Drosophila melanogaster Motor – Protein movement modulator

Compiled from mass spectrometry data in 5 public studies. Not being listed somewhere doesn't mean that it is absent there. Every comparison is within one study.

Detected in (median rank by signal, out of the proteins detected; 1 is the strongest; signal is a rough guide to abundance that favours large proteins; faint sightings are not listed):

- head | rank 1300 of 3600 (2 studies, 510 to 2000)

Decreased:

- dissected guts of adult female Drosophila melanogaster | P. entomophila infection (16 h) vs uninfected | 2.1× (n=5)

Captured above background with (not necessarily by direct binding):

- immunoprecipitates from synaptosome preparations of adult Drosophila melanogaster heads | anti-BRP immunoprecipitation vs IgG control | 230× (n=4)
- anti-GFP pull-downs from salivary glands of third instar Drosophila melanogaster larvae | MIM-Emerald pull-down vs yw control pull-down | 5× (n=4)